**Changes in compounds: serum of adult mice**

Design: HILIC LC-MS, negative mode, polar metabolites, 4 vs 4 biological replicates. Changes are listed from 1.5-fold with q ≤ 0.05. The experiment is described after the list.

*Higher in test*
molecule	fold
2-Hydroxybutyric acid	3.5×
Phenyllactic acid	2.9×
Inositol	2.5×
Indolelactic acid	2.1×
Phenylalanine	2.1×
Taurine	1.8×
Thymidine	1.7×

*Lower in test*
name	fold
Hydroxyindoleacetic acid	5.2×
Thiamine	4.4×
Indoleacrylic acid	3.9×
3-Ureidopropionic acid	3.2×
Carnosine	2×

What differed: TgLC vs TgL mice after tamoxifen, both fasted. Fasted TgLC mice, which express leukemia inhibitory factor (LIF) after tamoxifen injection, were compared with fasted tamoxifen-treated TgL controls. LIF is an IL-6-family cytokine that signals through STAT3 and has been linked to cancer-associated wasting. Serum polar metabolites were measured by HILIC LC-MS in negative mode.

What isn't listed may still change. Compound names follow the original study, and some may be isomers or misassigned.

Phenylalanine and its lactate derivative, together with indolelactic acid, are higher in LIF-expressing mice. Thiamine, 5-hydroxyindoleacetic acid and indoleacrylic acid are lower.